Chlorocebus sabaeus PMS2, PMS1 homolog 2, mismatch repair system component

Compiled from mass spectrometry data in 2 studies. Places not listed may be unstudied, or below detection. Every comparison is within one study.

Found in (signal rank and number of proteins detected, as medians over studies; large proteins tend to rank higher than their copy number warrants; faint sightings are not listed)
Vero E6 cells [#4000 of 6100 (1 study)]
Vero E6 cells (Chlorocebus sabaeus with Severe acute respiratory syndrome coronavirus 2) [#4100 of 6100 (1 study)]
COS-7 cells [#5300 of 7900 (1 study)]